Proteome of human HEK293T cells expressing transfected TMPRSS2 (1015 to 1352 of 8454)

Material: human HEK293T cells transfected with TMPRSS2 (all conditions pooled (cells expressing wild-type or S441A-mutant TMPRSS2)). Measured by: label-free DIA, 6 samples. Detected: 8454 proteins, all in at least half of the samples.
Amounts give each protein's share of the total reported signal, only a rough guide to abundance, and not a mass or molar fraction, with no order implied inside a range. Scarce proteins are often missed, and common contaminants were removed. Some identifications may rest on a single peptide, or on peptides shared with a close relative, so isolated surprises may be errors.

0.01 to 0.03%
gene,protein name
AARS2,"Alanine--tRNA ligase, mitochondrial"
AASDHPPT,L-aminoadipate-semialdehyde dehydrogenase-phosphopantetheinyl transferase
ABCD3,ATP-binding cassette sub-family D member 3
ABHD10,"Palmitoyl-protein thioesterase ABHD10, mitochondrial"
ABHD11,sn-1-specific diacylglycerol lipase ABHD11
ABRACL,Costars family protein ABRACL
ACBD3,Golgi resident protein GCP60
ADD1,Alpha-adducin
ADRM1,Proteasomal ubiquitin receptor ADRM1
ADSL,Adenylosuccinate lyase
ADSS2,Adenylosuccinate synthetase isozyme 2
AFG3L2,Mitochondrial inner membrane m-AAA protease component AFG3L2
AHNAK,Neuroblast differentiation-associated protein AHNAK
AKAP1,"A-kinase anchor protein 1, mitochondrial"
ALDH4A1,"Delta-1-pyrroline-5-carboxylate dehydrogenase, mitochondrial"
ANKFY1,Rabankyrin-5
ANKRD28,Serine/threonine-protein phosphatase 6 regulatory ankyrin repeat subunit A
ANXA1,Annexin A1
ANXA7,Annexin A7
AP1G1,AP-1 complex subunit gamma-1
AP2A1,AP-2 complex subunit alpha-1
AP2B1,AP-2 complex subunit beta
AP3D1,AP-3 complex subunit delta-1
ARID3B,AT-rich interactive domain-containing protein 3B
ARL1,ADP-ribosylation factor-like protein 1
ARL8B,ADP-ribosylation factor-like protein 8B
ARMC1,Armadillo repeat-containing protein 1
ATAD1,Outer mitochondrial transmembrane helix translocase
ATG7,Ubiquitin-like modifier-activating enzyme ATG7
ATP6V1A,V-type proton ATPase catalytic subunit A
ATP6V1B2,"V-type proton ATPase subunit B, brain isoform"
BABAM1,BRISC and BRCA1-A complex member 1
BAG2,BAG family molecular chaperone regulator 2
BLOC1S3,Biogenesis of lysosome-related organelles complex 1 subunit 3
BOP1,Ribosome biogenesis protein BOP1
BORCS5,BLOC-1-related complex subunit 5
BPGM,Bisphosphoglycerate mutase
BPNT1,"3'(2'),5'-bisphosphate nucleotidase 1"
BZW2,eIF5-mimic protein 1
CAPNS1,Calpain small subunit 1
CCAR1,Cell division cycle and apoptosis regulator protein 1
CCAR2,Cell cycle and apoptosis regulator protein 2
CCDC43,Coiled-coil domain-containing protein 43
CDC37,Hsp90 co-chaperone Cdc37
CDK5,Cyclin-dependent kinase 5
CHCHD3,MICOS complex subunit MIC19
CHD1L,Chromodomain-helicase-DNA-binding protein 1-like
CHLSN,Protein cholesin
CIAPIN1,Anamorsin
CIZ1,Cip1-interacting zinc finger protein
CKMT1A,"Creatine kinase U-type, mitochondrial"
CLASP2,CLIP-associating protein 2
CLPX,"ATP-dependent clpX-like chaperone, mitochondrial"
COLGALT1,Procollagen galactosyltransferase 1
COPS7B,COP9 signalosome complex subunit 7b
COQ8A,"Atypical kinase COQ8A, mitochondrial"
COTL1,Coactosin-like protein
CPOX,"Oxygen-dependent coproporphyrinogen-III oxidase, mitochondrial"
CPS1,"Carbamoyl-phosphate synthase [ammonia], mitochondrial"
CPSF3,Cleavage and polyadenylation specificity factor subunit 3
CPSF4,Cleavage and polyadenylation specificity factor subunit 4
CPSF7,Cleavage and polyadenylation specificity factor subunit 7
CPT2,"Carnitine O-palmitoyltransferase 2, mitochondrial"
CSNK2A1,Casein kinase II subunit alpha
CSTF3,Cleavage stimulation factor subunit 3
CTPS2,CTP synthase 2
CUTC,Copper homeostasis protein cutC homolog
CYB5R1,NADH-cytochrome b5 reductase 1
DBN1,Drebrin
DBT,"Lipoamide acyltransferase component of branched-chain alpha-keto acid dehydrogenase complex, mitochondrial"
DCAF7,DDB1- and CUL4-associated factor 7
DECR1,"2,4-dienoyl-CoA reductase [(3E)-enoyl-CoA-producing], mitochondrial"
DHCR7,7-dehydrocholesterol reductase
DHRS7,Dehydrogenase/reductase SDR family member 7
DHX40,Probable ATP-dependent RNA helicase DHX40
DIAPH1,Protein diaphanous homolog 1
DNAJB1,DnaJ homolog subfamily B member 1
DNAJC19,Mitochondrial import inner membrane translocase subunit TIM14
DRG1,Developmentally-regulated GTP-binding protein 1
DYNLRB1,Dynein light chain roadblock-type 1
DYNLT1,Dynein light chain Tctex-type 1
EBNA1BP2,Probable rRNA-processing protein EBP2
EBP,"3-beta-hydroxysteroid-Delta(8),Delta(7)-isomerase"
EIF2S1,Eukaryotic translation initiation factor 2 subunit 1
EIF3L,Eukaryotic translation initiation factor 3 subunit L
EIF4G2,Eukaryotic translation initiation factor 4 gamma 2
ELMOD2,ELMO domain-containing protein 2
ELP1,Elongator complex protein 1
EMG1,Ribosomal RNA small subunit methyltransferase NEP1
ENSA,Alpha-endosulfine
ERO1A,ERO1-like protein alpha
EXD2,Exonuclease 3'-5' domain-containing protein 2
EXOSC1,Exosome complex component CSL4
EXOSC6,Exosome complex component MTR3
EXOSC7,Exosome complex component RRP42
F11R,Junctional adhesion molecule A
FAF1,FAS-associated factor 1
FAH,Fumarylacetoacetase
FAHD1,"Oxaloacetate tautomerase FAHD1, mitochondrial"
FAM169A,Soluble lamin-associated protein of 75 kDa
FLNB,Filamin-B
FMC1,Protein FMC1 homolog
FTO,Alpha-ketoglutarate-dependent dioxygenase FTO
FXR1,RNA-binding protein FXR1
GEMIN5,Gem-associated protein 5
GET4,Golgi to ER traffic protein 4 homolog
GLA,Alpha-galactosidase A
GLB1,Beta-galactosidase
GLMN,Glomulin
GLRX,Glutaredoxin-1
GLUD1,"Glutamate dehydrogenase 1, mitochondrial"
GNA13,Guanine nucleotide-binding protein subunit alpha-13
GNPNAT1,Glucosamine 6-phosphate N-acetyltransferase
GNS,N-acetylglucosamine-6-sulfatase
GPD2,"Glycerol-3-phosphate dehydrogenase, mitochondrial"
GPHN,Gephyrin
GTF2I,General transcription factor II-I
H2AC4/H2AC11/H2AC7/…,Histone H2A type 1-B/E
H3C1/H3-3A/H3C15,Histone H3.1
HARS1,"Histidine--tRNA ligase, cytoplasmic"
HCCS,Holocytochrome c-type synthase
HDAC1,Histone deacetylase 1
HDGFL2,Hepatoma-derived growth factor-related protein 2
HEATR3,HEAT repeat-containing protein 3
HIBADH,"3-hydroxyisobutyrate dehydrogenase, mitochondrial"
HLA-C,"HLA class I histocompatibility antigen, C alpha chain"
HMGN2,Non-histone chromosomal protein HMG-17
HNRNPAB,Heterogeneous nuclear ribonucleoprotein A/B
HNRNPUL1,Heterogeneous nuclear ribonucleoprotein U-like protein 1
HTATSF1,17S U2 SnRNP complex component HTATSF1
IDH3B,"Isocitrate dehydrogenase [NAD] subunit beta, mitochondrial"
IK,Protein Red
IMPA1,Inositol monophosphatase 1
IMPDH1,Inosine-5'-monophosphate dehydrogenase 1
IPO9,Importin-9
IRGQ,Immunity-related GTPase family Q protein
IRS4,Insulin receptor substrate 4
JPT1,Jupiter microtubule associated homolog 1
KHDRBS3,"KH domain-containing, RNA-binding, signal transduction-associated protein 3"
KIF11,Kinesin-like protein KIF11
KRT8,"Keratin, type II cytoskeletal 8"
KTN1,Kinectin
LNPK,Endoplasmic reticulum junction formation protein lunapark
LRBA,Lipopolysaccharide-responsive and beige-like anchor protein
LSM12,Protein LSM12
LSM8,U6 snRNA-associated Sm-like protein LSm8
MAGED2,Melanoma-associated antigen D2
MAGOH,Protein mago nashi homolog
MAK16,Protein MAK16 homolog
MAP1B,Microtubule-associated protein 1B
MAP1S,Microtubule-associated protein 1S
MAPRE1,Microtubule-associated protein RP/EB family member 1
MCCC2,"Methylcrotonoyl-CoA carboxylase beta chain, mitochondrial"
MDN1,Midasin
MEAF6,Chromatin modification-related protein MEAF6
MEPCE,7SK snRNA methylphosphate capping enzyme
MGME1,Mitochondrial genome maintenance exonuclease 1
MRI1,Methylthioribose-1-phosphate isomerase
MRPL1,Large ribosomal subunit protein uL1m
MRPL11,Large ribosomal subunit protein uL11m
MRPL37,Large ribosomal subunit protein mL37
MRPL46,Large ribosomal subunit protein mL46
MRPL48,Large ribosomal subunit protein mL48
MRPS27,Small ribosomal subunit protein mS27
MTIF2,"Translation initiation factor IF-2, mitochondrial"
MYO1D,Unconventional myosin-Id
NAA15,"N-alpha-acetyltransferase 15, NatA auxiliary subunit"
NAGK,N-acetyl-D-glucosamine kinase
NAXE,NAD(P)H-hydrate epimerase
NBN,Nibrin
NCAPG,Condensin complex subunit 3
NCOA5,Nuclear receptor coactivator 5
NELFB,Negative elongation factor B
NHERF1,Na(+)/H(+) exchange regulatory cofactor NHE-RF1
NIT2,Omega-amidase NIT2
NKRF,NF-kappa-B-repressing factor
NNT,"NAD(P) transhydrogenase, mitochondrial"
NOC3L,Nucleolar complex protein 3 homolog
NOL9,Polynucleotide 5'-hydroxyl-kinase NOL9
NOMO1,BOS complex subunit NOMO1
NOP2,28S rRNA (cytosine(4447)-C(5))-methyltransferase
NPC2,NPC intracellular cholesterol transporter 2
NPLOC4,Nuclear protein localization protein 4 homolog
NT5C,"5'(3')-deoxyribonucleotidase, cytosolic type"
NTPCR,Cancer-related nucleoside-triphosphatase
NUP133,Nuclear pore complex protein Nup133
NUP153,Nuclear pore complex protein Nup153
NUP188,Nucleoporin NUP188
NUP62,Nuclear pore glycoprotein p62
NUP98,Nuclear pore complex protein Nup98-Nup96
NXF1,Nuclear RNA export factor 1
OGFR,Opioid growth factor receptor
OGT,UDP-N-acetylglucosamine--peptide N-acetylglucosaminyltransferase 110 kDa subunit
PABPC4,Polyadenylate-binding protein 4
PAPOLA,Poly(A) polymerase alpha
PCYOX1,Prenylcysteine oxidase 1
PDCD10,Programmed cell death protein 10
PDE6D,"Retinal rod rhodopsin-sensitive cGMP 3',5'-cyclic phosphodiesterase subunit delta"
PDS5B,Sister chromatid cohesion protein PDS5 homolog B
PDXP,Chronophin
PELP1,"Proline-, glutamic acid- and leucine-rich protein 1"
PFAS,Phosphoribosylformylglycinamidine synthase
PFDN5,Prefoldin subunit 5
PFKP,"ATP-dependent 6-phosphofructokinase, platelet type"
PFN2,Profilin-2
PGAM5,"Serine/threonine-protein phosphatase PGAM5, mitochondrial"
PIGU,GPI-anchor transamidase component PIGU
PITRM1,"Presequence protease, mitochondrial"
PKN2,Serine/threonine-protein kinase N2
PLAA,Phospholipase A-2-activating protein
PLIN3,Perilipin-3
PM20D2,Xaa-Arg dipeptidase
PNPT1,"Polyribonucleotide nucleotidyltransferase 1, mitochondrial"
POLA2,DNA polymerase alpha subunit B
POLR1C,DNA-directed RNA polymerases I and III subunit RPAC1
POLR1G,DNA-directed RNA polymerase I subunit RPA34
POLR2H,"DNA-directed RNA polymerases I, II, and III subunit RPABC3"
POMGNT2,"Protein O-linked-mannose beta-1,4-N-acetylglucosaminyltransferase 2"
PPIH,Peptidyl-prolyl cis-trans isomerase H
PPIL4,Peptidyl-prolyl cis-trans isomerase-like 4
PPP1R10,Serine/threonine-protein phosphatase 1 regulatory subunit 10
PPP1R7,Protein phosphatase 1 regulatory subunit 7
PPP4C,Serine/threonine-protein phosphatase 4 catalytic subunit
PPWD1,Peptidylprolyl isomerase domain and WD repeat-containing protein 1
PRCP,Lysosomal Pro-X carboxypeptidase
PRDX2,Peroxiredoxin-2
PRKACB,cAMP-dependent protein kinase catalytic subunit beta
PRXL2A,Peroxiredoxin-like 2A
PSMB1,Proteasome subunit beta type-1
PSMB3,Proteasome subunit beta type-3
PSMB6,Proteasome subunit beta type-6
PSMD12,26S proteasome non-ATPase regulatory subunit 12
PTBP3,Polypyrimidine tract-binding protein 3
PTMA,Prothymosin alpha
PURA,Transcriptional activator protein Pur-alpha
QARS1,Glutamine--tRNA ligase
RAB14,Ras-related protein Rab-14
RAB5C,Ras-related protein Rab-5C
RABIF,Guanine nucleotide exchange factor MSS4
RAD50,DNA repair protein RAD50
RALY,RNA-binding protein Raly
RANBP1,Ran-specific GTPase-activating protein
RBM12,RNA-binding protein 12
RBM28,RNA-binding protein 28
RCL1,RNA 3'-terminal phosphate cyclase-like protein
RCN1,Reticulocalbin-1
RFC1,Replication factor C subunit 1
RFC5,Replication factor C subunit 5
RHOT2,Mitochondrial Rho GTPase 2
RPL27,Large ribosomal subunit protein eL27
RPS3A,Small ribosomal subunit protein eS1
RRM1,Ribonucleoside-diphosphate reductase large subunit
RRP12,RRP12-like protein
RRP15,RRP15-like protein
RSU1,Ras suppressor protein 1
RTF1,RNA polymerase-associated protein RTF1 homolog
S100A10,Protein S100-A10
S100A13,Protein S100-A13
SACM1L,Phosphatidylinositol-3-phosphatase SAC1
SAMHD1,Deoxynucleoside triphosphate triphosphohydrolase SAMHD1
SAP30BP,SAP30-binding protein
SARS1,"Serine--tRNA ligase, cytoplasmic"
SART1,U4/U6.U5 tri-snRNP-associated protein 1
SCARB2,Lysosome membrane protein 2
SCCPDH,Saccharopine dehydrogenase-like oxidoreductase
SCYL2,SCY1-like protein 2
SEC23A,Protein transport protein Sec23A
SEC31A,Protein transport protein Sec31A
SEPTIN6,Septin-6
SEPTIN7,Septin-7
SH3BGRL,Adapter SH3BGRL
SKP1,S-phase kinase-associated protein 1
SLC1A5,Neutral amino acid transporter B(0)
SLC25A24,Mitochondrial adenyl nucleotide antiporter SLC25A24
SMC3,Structural maintenance of chromosomes protein 3
SMCHD1,Structural maintenance of chromosomes flexible hinge domain-containing protein 1
SMS,Spermine synthase
SNAP23,Synaptosomal-associated protein 23
SNAP29,Synaptosomal-associated protein 29
SNRPA,U1 small nuclear ribonucleoprotein A
SNX2,Sorting nexin-2
SORD,Sorbitol dehydrogenase
SPAG9,C-Jun-amino-terminal kinase-interacting protein 4
SRCAP,Helicase SRCAP
SRI,Sorcin
SRP72,Signal recognition particle subunit SRP72
SRPRB,Signal recognition particle receptor subunit beta
STT3A,Dolichyl-diphosphooligosaccharide--protein glycosyltransferase subunit STT3A
STT3B,Dolichyl-diphosphooligosaccharide--protein glycosyltransferase subunit STT3B
STUB1,E3 ubiquitin-protein ligase CHIP
SUMO1,Small ubiquitin-related modifier 1
SYMPK,Symplekin
TARS2,"Threonine--tRNA ligase, mitochondrial"
TBL3,Transducin beta-like protein 3
TCEAL4,Transcription elongation factor A protein-like 4
TEX10,Testis-expressed protein 10
TEX264,Testis-expressed protein 264
TFAM,"Transcription factor A, mitochondrial"
TFRC,Transferrin receptor protein 1
TIAL1,Nucleolysin TIAR
TIMM22,Mitochondrial import inner membrane translocase subunit Tim22
TIMM8B,Mitochondrial import inner membrane translocase subunit Tim8 B
TIPRL,TIP41-like protein
TP53,Cellular tumor antigen p53
TPD52,Tumor protein D52
TRA2A,Transformer-2 protein homolog alpha
TRIM25,E3 ubiquitin/ISG15 ligase TRIM25
TSR1,Pre-rRNA-processing protein TSR1 homolog
TUBG1,Tubulin gamma-1 chain
UBA5,Ubiquitin-like modifier-activating enzyme 5
UBA6,Ubiquitin-like modifier-activating enzyme 6
UBE2C,Ubiquitin-conjugating enzyme E2 C
UBE2K,Ubiquitin-conjugating enzyme E2 K
UBE2V1,Ubiquitin-conjugating enzyme E2 variant 1
UBQLN2,Ubiquilin-2
UBR4,E3 ubiquitin-protein ligase UBR4
UBXN7,UBX domain-containing protein 7
UGP2,UTP--glucose-1-phosphate uridylyltransferase
UNC45A,Protein unc-45 homolog A
UQCRC2,"Cytochrome b-c1 complex subunit 2, mitochondrial"
UQCRFS1,"Cytochrome b-c1 complex subunit Rieske, mitochondrial"
UROD,Uroporphyrinogen decarboxylase
USP24,Ubiquitin carboxyl-terminal hydrolase 24
USP5,Ubiquitin carboxyl-terminal hydrolase 5
UTP14A,U3 small nucleolar RNA-associated protein 14 homolog A
UTP18,U3 small nucleolar RNA-associated protein 18 homolog
VDAC1,Non-selective voltage-gated ion channel VDAC1
VPS29,Vacuolar protein sorting-associated protein 29
WDR33,pre-mRNA 3' end processing protein WDR33
XPC,DNA repair protein complementing XP-C cells
XPO5,Exportin-5
XPOT,Exportin-T
XRN2,5'-3' exoribonuclease 2
YARS2,"Tyrosine--tRNA ligase, mitochondrial"
YTHDF2,YTH domain-containing family protein 2
ZCCHC8,Zinc finger CCHC domain-containing protein 8
ZNF768,Zinc finger protein 768
ZRANB2,Zinc finger Ran-binding domain-containing protein 2